**NCU04790 Eukaryotic peptide chain release factor GTP-binding subunit in Neurospora crassa**

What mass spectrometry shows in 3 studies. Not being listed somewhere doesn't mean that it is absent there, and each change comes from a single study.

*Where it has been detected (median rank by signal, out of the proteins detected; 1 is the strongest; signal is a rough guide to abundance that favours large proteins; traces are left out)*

  conidia	#180 of 3600 (1 study)
  mycelium	#200 of 3600 (1 study)
  cultured cells	#240 of 3200 (2 studies, 150 to 320)